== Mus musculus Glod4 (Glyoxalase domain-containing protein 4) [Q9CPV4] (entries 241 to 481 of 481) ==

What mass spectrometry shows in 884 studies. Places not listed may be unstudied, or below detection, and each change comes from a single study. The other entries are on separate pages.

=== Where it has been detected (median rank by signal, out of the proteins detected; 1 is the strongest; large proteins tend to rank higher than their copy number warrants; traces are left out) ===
- ear dermis	no. 600 of 2000 (1 study)
- 4-cell embryo	no. 820 of 3600 (2 studies, 680 to 970)
- forebrain excitatory neurons	no. 940 of 4700 (1 study)
- medial forebrain bundle	no. 530 of 1500 (1 study)
- mammary tumor cells	no. 730 of 2800 (2 studies, 700 to 770)
- cone photoreceptors	no. 470 of 1100 (1 study)
- small cell lung cancer cells	no. 1100 of 5700 (1 study)
- osteoclasts	no. 820 of 3400 (1 study)
- γδT17 cells	no. 1100 of 6100 (1 study)
- motor cortex	no. 640 of 2100 (1 study)
- ventral mesencephalon	no. 540 of 1500 (1 study)
- fetal liver HSPCs	no. 870 of 3800 (1 study)
- colon	no. 820 of 3300 (12 studies, middle half 660 to 860)
- 8-cell embryo	no. 890 of 3900 (2 studies, 780 to 1000)
- olfactory bulb	no. 870 of 3600 (3 studies, 380 to 1200)
- MII oocytes	no. 1000 of 5200 (3 studies, 720 to 1100)
- mIMCD-3 cells	no. 1000 of 5100 (2 studies, 860 to 1200)
- calvarial osteoblasts	no. 1000 of 4800 (1 study)
- intestine	no. 1100 of 6000 (4 studies, 180 to 1300)
- fibroblasts	no. 1200 of 6400 (2 studies, 1000 to 1300)
- colon crypt stem cells	no. 580 of 1600 (1 study)
- blastocyst	no. 960 of 4300 (4 studies, 820 to 1300)
- LM3 cells	no. 1100 of 5800 (1 study)
- gastrocnemius muscle	no. 820 of 3100 (6 studies, 570 to 1100)
- aorta	no. 890 of 3600 (5 studies, 510 to 1100)
- E0771 cells	no. 1200 of 6000 (1 study)
- skin	no. 770 of 2600 (4 studies, 610 to 960)
- naive CD8+ T cells	no. 1100 of 4700 (2 studies, 940 to 1200)
- T-cell blasts	no. 990 of 4100 (1 study)
- bone marrow-derived dendritic cells	no. 830 of 2900 (2 studies, 710 to 940)
- urine	no. 690 of 2000 (1 study)
- back skin dermis	no. 670 of 1900 (1 study)
- lacrimal gland	no. 600 of 1500 (1 study)
- kidney cortex	no. 650 of 1700 (2 studies, 430 to 870)
- trachea	no. 560 of 1300 (1 study)
- embryo	no. 1200 of 5400 (2 studies, 720 to 1600)
- skeletal muscle fibers	no. 680 of 1800 (1 study)
- small intestine epithelium	no. 1000 of 4200 (2 studies, 960 to 1100)
- cancer-associated fibroblasts	no. 1200 of 5500 (1 study)
- quadriceps muscle	no. 890 of 3100 (3 studies, 670 to 1000)
- cornea	no. 470 of 880 (1 study)
- granulosa cells	no. 910 of 3200 (1 study)
- blood plasma	no. 680 of 1700 (2 studies, 670 to 680)
- embryonic fibroblasts	no. 1200 of 5000 (25 studies, middle half 980 to 1400)
- colon absorptive progenitor cells	no. 680 of 1600 (1 study)
- flexor digitorum brevis muscle	no. 690 of 1700 (1 study)
- gonadal white adipose tissue	no. 550 of 1000 (1 study)
- calvaria	no. 1100 of 4600 (1 study)
- gonadal white adipocytes	no. 1500 of 7600 (1 study)
- bone marrow-derived macrophages	no. 1000 of 3600 (13 studies, middle half 790 to 1300)
- bone marrow-derived dendritic cells (Mus musculus with Murine coronavirus)	no. 880 of 2600 (1 study)
- tendon	no. 950 of 3000 (2 studies, 820 to 1100)
- colon enterocytes	no. 690 of 1500 (1 study)
- mini-oocytes	no. 1400 of 6000 (1 study)
- suprachiasmatic nucleus	no. 690 of 1500 (1 study)
- extensor digitorum longus muscle	no. 1000 of 3400 (2 studies, 680 to 1400)
- full-grown oocytes	no. 1000 of 3200 (2 studies)
- cornea (Mus musculus with Homo sapiens)	no. 530 of 830 (1 study)
- tail tendon	no. 900 of 2300 (1 study)
- colon secretory progenitor cells	no. 630 of 1100 (1 study)
- BMA3.1A7 cells	no. 1400 of 5500 (1 study)
- immortalized macrophages	no. 1100 of 3400 (2 studies, 1000 to 1200)
- oocytes	no. 1100 of 3600 (4 studies, 400 to 1400)
- blood myeloid cells	no. 1500 of 6000 (1 study)
- MPC3 cells	no. 970 of 2500 (1 study)
- primary myoblasts	no. 1400 of 5000 (2 studies, 840 to 1900)
- naive CD4+ T cells	no. 1100 of 3100 (3 studies, 980 to 2300)
- splenic CD4+ T cells	no. 800 of 1700 (1 study)
- kidney abscess (Mus musculus with Staphylococcus aureus)	no. 900 of 2100 (1 study)
- GT1-7 cells	no. 1200 of 3700 (1 study)
- colon tuft cells	no. 570 of 830 (1 study)
- mixed forebrain culture	no. 1200 of 3300 (1 study)
- superior mesenteric artery	no. 1000 of 2400 (1 study)
- 2-cell embryo	no. 960 of 2200 (1 study)
- abscess interface (Mus musculus with Staphylococcus aureus)	no. 960 of 2200 (1 study)
- Th17 cells	no. 1400 of 4600 (2 studies, 660 to 2100)
- kidney medullary cells	no. 1300 of 4200 (1 study)
- dentate gyrus	no. 1300 of 3800 (2 studies, 1000 to 1500)
- J774A.1 cells	no. 1600 of 5900 (1 study)
- 1-cell embryo	no. 1000 of 2500 (1 study)
- Y1 cells	no. 1200 of 3400 (1 study)
- MEF cells	no. 1500 of 5100 (1 study)
- aortic arch	no. 950 of 1900 (2 studies, 570 to 1300)
- triceps brachii muscle	no. 970 of 2000 (1 study)
- Pfa1 embryonic fibroblasts	no. 950 of 1900 (1 study)
- Neuro-2a cells	no. 1900 of 6900 (3 studies, 1300 to 2500)
- lung tumor-derived cells	no. 980 of 1800 (1 study)
- CLU177 cells	no. 1500 of 4100 (1 study)
- lymph node fibroblastic reticular cells	no. 1200 of 2800 (1 study)
- cerebrospinal fluid	no. 1000 of 1900 (3 studies, 1000 to 1200)
- oocytes and preimplantation embryos	no. 1200 of 2600 (1 study)
- tibialis anterior muscle	no. 1100 of 2000 (3 studies, 840 to 1400)
- bone marrow-derived macrophages (Mus musculus with Mycobacterium avium)	no. 1200 of 2100 (1 study)
- KP-1 cells	no. 1500 of 3600 (1 study)
- RIL-175 cells	no. 1100 of 1900 (1 study)
- monocytic MDSCs	no. 1100 of 1900 (1 study)
- aortic root	no. 1300 of 2400 (1 study)
- intestinal crypts	no. 1700 of 4100 (1 study)
- pancreatic ductal adenocarcinoma xenograft (Homo sapiens with Mus musculus)	no. 1400 of 2800 (1 study)
- cardiac endothelial cells	no. 1300 of 2100 (1 study)
- hippocampal graft (Homo sapiens with Mus musculus)	no. 2600 of 7600 (1 study)
- induced regulatory T cells	no. 1900 of 3800 (1 study)
- activated CD4+ T cells	no. 2200 of 4600 (2 studies, 1800 to 2600)
- liver-recruited macrophages	no. 2600 of 4600 (1 study)

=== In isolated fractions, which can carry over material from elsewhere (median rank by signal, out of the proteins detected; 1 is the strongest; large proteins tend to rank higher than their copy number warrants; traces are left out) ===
- MIN6 cells, culture medium	no. 99 of 1100 (1 study)
- dental epithelium, nucleus	no. 140 of 2000 (1 study)
- cortical cultures, culture medium (Mus musculus with Human alphaherpesvirus 1)	no. 170 of 2600 (1 study)
- brain microvessels, microvascular fragments	no. 400 of 9100 (1 study)
- hippocampus, cytosol	no. 410 of 7800 (1 study)
- cortical cultures, culture medium	no. 240 of 2500 (1 study)
- lung, soluble fraction	no. 220 of 1900 (1 study)
- brown adipose tissue, mitochondria	no. 340 of 4300 (1 study)
- cerebral cortex, cytosol	no. 510 of 8200 (1 study)
- Tm1 cells, culture medium	no. 170 of 940 (1 study)
- mesothelial cells, cytosol	no. 370 of 4200 (1 study)
- retina photoreceptor segments, photoreceptor segments	no. 320 of 3000 (1 study)
- retina outer nuclear layer, outer nuclear layer	no. 350 of 3200 (1 study)
- bone marrow, cytoplasm	no. 550 of 7300 (1 study)
- primary hepatocytes, culture medium	no. 350 of 2900 (1 study)
- lung, nuclear extract	no. 570 of 7400 (1 study)
- small intestinal epithelial cells, cytosol	no. 470 of 4900 (1 study)
- astrocytes, culture medium	no. 390 of 3400 (1 study)
- kidney, nuclear extract	no. 570 of 7200 (1 study)
- cortical neuron neurites, neurites	no. 470 of 4500 (1 study)
- Renca cells, extracellular vesicles	no. 200 of 840 (1 study)
- brain, synaptoneurosomes	no. 470 of 4300 (1 study)
- embryonic fibroblasts, cytoplasm	no. 340 of 2000 (1 study)
- kidney, mitochondria	no. 300 of 1600 (1 study)
- liver, cytoplasm	no. 630 of 6600 (1 study)
- gastrocnemius muscle, soluble fraction	no. 520 of 4300 (1 study)
- lung, insoluble fraction	no. 360 of 2000 (1 study)
- skeletal muscle, cytosol	no. 310 of 1500 (1 study)
- 3T3-J2 fibroblasts, culture medium	no. 280 of 1100 (1 study)
- gonadal white adipocytes, culture medium	no. 710 of 6900 (1 study)
- Melan-a cells, culture medium	no. 250 of 850 (1 study)
- bone marrow-derived macrophages, culture medium	no. 300 of 1200 (1 study)
- cerebral cortex, synaptosomes	no. 710 of 6400 (2 studies, 670 to 760)
- MH-S cells, extracellular vesicles	no. 590 of 4300 (1 study)
- stem cells, chromatin	no. 600 of 4300 (1 study)
- liver, mitochondria	no. 410 of 2000 (3 studies, 320 to 610)
- brain, extracellular vesicles	no. 320 of 1200 (1 study)
- kidney tubular epithelial cells, mitochondria	no. 360 of 1400 (1 study)
- 9091 pancreatic cancer cells, culture medium	no. 510 of 2700 (1 study)
- cancer-associated fibroblasts, culture medium	no. 580 of 3400 (1 study)
- brain, mitochondria	no. 490 of 2400 (3 studies, 460 to 500)
- bone marrow neutrophils, neutrophil extracellular traps	no. 690 of 4600 (1 study)
- embryonic stem cells, cytosol	no. 590 of 3300 (1 study)
- C2C12 cells, cytoplasm	no. 860 of 6900 (1 study)
- pancreatic cancer cells, culture medium	no. 540 of 2800 (1 study)
- hippocampus, soluble fraction	no. 400 of 1500 (1 study)
- heart left ventricle, soluble fraction	no. 670 of 3800 (1 study)
- primary myoblasts, cytoplasm	no. 680 of 3800 (1 study)
- brain and spinal cord, myelin	no. 730 of 4400 (1 study)
- cortical neuron soma, soma	no. 840 of 5800 (1 study)
- synaptosomes	no. 610 of 3000 (1 study)
- brain endothelial cells, culture medium	no. 510 of 2000 (1 study)
- cerebral cortex, synaptoneurosomes	no. 840 of 5500 (2 studies, 510 to 1200)
- hippocampus, synaptosomes	no. 810 of 4900 (4 studies, 680 to 860)
- primary hepatocytes, insoluble fraction	no. 550 of 2200 (1 study)
- brain, synaptic vesicles	no. 660 of 3100 (1 study)
- frontal cortex, synaptosomes	no. 650 of 3000 (1 study)
- heart, membranes	no. 730 of 3800 (2 studies, 690 to 770)
- spinal cord, insoluble fraction	no. 740 of 3800 (1 study)
- skeletal muscle, soluble fraction	no. 670 of 3100 (1 study)
- bone marrow neutrophils, neutrophil extracellular traps (Mus musculus with SFTS virus)	no. 820 of 4200 (1 study)
- hepatic stellate cells, cytosol	no. 720 of 3100 (1 study)
- bone marrow, membranes	no. 1200 of 8500 (1 study)
- T-cell blasts, exosomes	no. 800 of 3500 (1 study)
- 8661 pancreatic cancer cells, culture medium	no. 700 of 2600 (1 study)
- liver, nuclear extract	no. 1100 of 6500 (1 study)
- kidney, extracted fraction	no. 660 of 2300 (1 study)
- embryonic stem cells, nucleus	no. 890 of 4200 (1 study)
- striatum synaptosomes, synaptosomes	no. 720 of 2500 (1 study)
- inferior colliculus, synaptosome-enriched P2 fraction	no. 1000 of 4700 (1 study)
- dermal microvascular endothelial cells, extracellular vesicles	no. 880 of 3300 (1 study)
- liver, post-nuclear supernatant	no. 970 of 3800 (1 study)
- liver, membranes	no. 940 of 3500 (1 study)
- brain, membranes	no. 1000 of 3900 (3 studies, 130 to 1000)
- pancreas, soluble fraction	no. 1100 of 4000 (1 study)
- small intestinal epithelial cells, membranes	no. 1500 of 6400 (1 study)
- striatum, synaptosomes	no. 1800 of 7800 (1 study)
- mesothelial cells, membranes	no. 1600 of 6000 (1 study)
- embryonic stem cells, chromatin	no. 2200 of 7900 (1 study)

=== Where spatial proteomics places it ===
- cytosol (UniProt gives mitochondrion)	RAW264.7 cells
- actin-binding proteins (UniProt gives mitochondrion)	cortical neurons
- cytoplasm (UniProt gives mitochondrion)	liver

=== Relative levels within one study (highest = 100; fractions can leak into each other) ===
- kidney 100, spleen 38, thymus 37, lung 33
- microglia 100, cultured microglia 71, BV-2 cells 41
- heart 100, kidney 82, brain 72, gonadal adipose tissue 67, down to small intestine 30
- sciatic nerve 100, dorsal spinal cord 42, paw skin 42, dorsal root ganglion 28
- fractions of neural stem cells: cytosol 100, whole 48, nucleus 7
- fractions of 4T1 cells: motile vesicles 100, large extracellular vesicles 42, 2800 g pellet 41, blebbisomes 35, down to small extracellular vesicles 21

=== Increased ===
- secreted proteins in concentrated culture supernatant of mouse 9091 pancreatic cancer cells | trametinib plus nintedanib (3 days) vs untreated | 1.5x (n=3)
- blastocysts from C57BL/6J female x PWK/PhJ male mice, cultured in vitro from 8-cell embryos vs full-grown oocytes of C57BL/6J female mice | blastocyst vs full-grown oocyte | 1.7x (n=2)
- brown adipose tissue of mice | 12 weeks high-fat diet vs chow diet, in wild type | 1.3x (n=4)
- mouse embryonic fibroblasts and early iPSC colonies during reprogramming with Yamanaka factors | day 3 vs day 0 of reprogramming, wild-type | 3x (n=3)
- mouse embryonic fibroblasts and early iPSC colonies during reprogramming with Yamanaka factors | day 3 vs day 0 of reprogramming, CYLD-deficient | 1.6x (n=3)
- heart tissue of mice | heterozygous Chchd10 mutant knock-in vs wild type | 1.3x (n=4)
- allograft tumors of mouse melanoma cells grown in C57BL/6 mice | Ndufs4 knockout vs non-targeting control | 1.4x (n=4)
- SILAC heavy-labelled mouse MIN6 insulinoma cells | lean-mouse adipocyte EVs (SEC) vs vehicle | 1.6x (n=4)

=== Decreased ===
- conditioned medium of lethally irradiated mouse 3T3-J2 fibroblast feeder cells | low-quality vs standard-quality feeder layer, medium at 6 h | 2.5x (n=3)
- primary B cells from mouse lymph nodes, activated in culture | LPS + IL-4 stimulation vs naive | 1.7x (n=3)
- primary B cells from mouse lymph nodes | activated vs naive | 1.5x (n=3)
- B cells purified from lymph nodes of adult C57BL/6 mice | anti-CD40 + IL-4 (40 h) vs naive | 1.9x (n=3)
- B cells purified from lymph nodes of adult C57BL/6 mice | anti-IgM + IL-4 (40 h) vs naive | 1.6x (n=3)
- membrane fraction of bone marrow cells from INR leukemic mice co-cultured with bone marrow endothelial cells | Compound 27 Elovl1 inhibitor (7 days) vs vehicle | 5.4x (n=3)
- bronchoalveolar lavage fluid of mice | LPS (48 h) vs unchallenged, wild type mice | 1.8x
- bronchoalveolar lavage fluid of mice | LPS (48 h) vs unchallenged, mannose receptor knockout mice | 2x
- crude mitochondrial fraction from brown adipose tissue of adult mice | cold (6 °C) for 7 days vs thermoneutrality (30 °C) | 1.6x (n=3)
- primary CD4+ T cells from mice transduced with an empty vector | CD3/CD28 activation for 48 h vs non-stimulated, empty vector | 1.5x (n=4)
- CD8+ T cells from wild-type mice | CD3/CD28 stimulation for 48 h vs not stimulated, Foxk1 knockout | 1.5x (n=4)
- EpCAM+ colonic epithelial cells sorted from distal colon of C57BL/6 mice | wild-type C. rodentium-attached cells (6 dpi) vs uninfected | 2x (n=3)
- EpCAM+ colonic epithelial cells sorted from distal colon of C57BL/6 mice | CRM12 C. rodentium-attached cells (6 dpi) vs uninfected | 1.7x (n=3)
- mouse embryonic fibroblasts and early iPSC colonies during reprogramming with Yamanaka factors | CYLD-deficient vs wild-type, day 3 of reprogramming | 2.2x (n=3)
- mouse embryonic fibroblasts and early iPSC colonies during reprogramming with Yamanaka factors | CYLD-deficient vs wild-type, day 4 of reprogramming | 2.3x (n=3)
- mouse embryonic stem cell-derived gastruloids | 48 h vs 0 h | 1.7x (n=3)
- immortalized mouse macrophages (wild type) | LPS (24 h) vs untreated | 1.6x (n=3)
- immortalized mouse macrophages with CRISPR MARCKS knockout | LPS (24 h) vs untreated, in MARCKS knockout cells | 1.7x (n=3)
- intestinal epithelial cells isolated from the colon of mice | wild-type Citrobacter rodentium infection vs uninfected | 1.6x (n=2)
- mouse embryonic fibroblast (MEF) cells | osmotic stress (sucrose 450 mosm/L, 24 h) vs control medium, both mock transfected | 1.9x (n=5)
- mouse embryonic fibroblast (MEF) cells | osmotic stress (sucrose 450 mosm/L, 24 h) vs control medium, both Bpgm knockdown | 1.9x (n=5)
- oocyte-like cells (mini-oocytes) induced in culture from mouse embryonic stem cells vs fully grown oocytes collected from ovaries of mice | 4F mini-oocytes (day 21) vs in vivo fully grown oocytes | 1.5x (n=3)
- mouse NIH-3T3 fibroblasts | valinomycin vs vehicle | 1.5x (n=3)
- oocytes isolated from mouse ovaries | postnatal day 5 vs day 2 | 1.6x (n=6)
- sorted male germ cells from mouse testis | zygotene vs leptotene spermatocytes | 1.6x (n=3)

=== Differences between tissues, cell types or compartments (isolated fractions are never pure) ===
- extracellular vesicles from mouse 4T1 breast cancer cells | MoVes vs small EVs | 5.3x higher (n=3)
- extracellular vesicles from mouse 4T1 breast cancer cells | MoVes vs large EVs | 2.1x higher (n=3)
- Mus musculus brain | pericentric heterochromatin vs whole nuclei, brain | quantified only in brain nuclei (n=3)
- Mus musculus | brain capillary fraction vs whole brain lysate | 2.1x lower (n=4)
- fractions of E14 mouse embryonic stem cells | nuclear extract vs cytosolic fraction | 4.2x lower (n=2)
- Mus musculus mitochondria | heart vs brown adipose tissue | 1.8x lower (n=5)
- Mus musculus mitochondria | heart vs skeletal muscle mitochondria, fed | 7.5x higher (n=5)
- Mus musculus nuclear extract | kidney vs liver, ZT4 | 2.3x higher (n=3)
- Mus musculus nuclear extract | kidney vs liver, ZT7 | 3.9x higher (n=3)
- Mus musculus | lung vs kidney | 3.4x lower (n=3)
- Mus musculus nuclear extract | lung vs liver, ZT7 | 4.3x higher (n=3)
- mouse neural stem cells | nucleus vs whole cell input | 6.6x lower (n=4)
- mouse neural stem cells | nucleus vs cytosol | 14x lower (n=4)
- Mus musculus T-cell blasts | exosomes vs parental cell lysate | 1.5x higher (n=3)
- soleus muscle of mice, dissected into parts | tendon vs central muscle | 1.9x lower (n=4)
- soleus muscle of mice, dissected into parts | tendon vs muscle-tendon junction | 1.9x lower (n=4)